**FPS1 – Farnesyl pyrophosphate synthase 1, mitochondrial, Arabidopsis thaliana**

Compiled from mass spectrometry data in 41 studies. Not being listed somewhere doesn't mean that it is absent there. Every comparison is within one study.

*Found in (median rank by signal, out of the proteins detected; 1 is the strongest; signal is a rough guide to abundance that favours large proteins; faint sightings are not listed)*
  root — #700 of 5700 (6 studies, 200 to 860)
  whole plant — #1200 of 4600 (5 studies, 880 to 2900)
  rosette — #1100 of 3100 (4 studies, 680 to 1600)
  cultured cells — #1400 of 5100 (2 studies, 1000 to 1800)
  shoot — #1300 of 4400 (5 studies, 920 to 1500)
  seedling — #1300 of 4200 (14 studies, middle half 1200 to 1400)
  cell suspension culture — #1500 of 4800 (1 study)
  leaf — #1400 of 2800 (7 studies, 1100 to 1900)
  mature pollen — #2000 of 3700 (1 study)

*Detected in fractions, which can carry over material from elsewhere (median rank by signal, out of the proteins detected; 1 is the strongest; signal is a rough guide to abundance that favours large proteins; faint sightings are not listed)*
  hypocotyl, cytosol — #140 of 2900 (1 study)
  cell suspension culture, soluble fraction — #1300 of 6000 (1 study)

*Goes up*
  nitrogen starvation vs control with nitrogen, in Arabidopsis thaliana Col-0 plants: 2x (n=4)
  nitrogen starvation vs control with nitrogen, in atg5 knockout, in Arabidopsis thaliana plants: 1.9x (n=4)
  nitrogen starvation vs control with nitrogen, in atg7 knockout, in Arabidopsis thaliana plants: 1.7x (n=4)
  nitrogen starvation vs control with nitrogen, in atg8 nine-gene mutant, in Arabidopsis thaliana plants: 1.9x (n=4)

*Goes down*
  phosphate vs phosphite, in Arabidopsis thaliana suspension cell cultures: 1.6x (n=4)
  72 h white light vs 0 h (etiolated), in whole seedlings of Arabidopsis thaliana Col-0 grown 3 days in the dark: 1.6x (n=3)
  96 h white light vs 0 h (etiolated), in whole seedlings of Arabidopsis thaliana Col-0 grown 3 days in the dark: 1.6x (n=3)
  var1-1 mutant vs wild type, under cold stress at 12 °C, in whole Arabidopsis thaliana plants: 2.5x (n=3)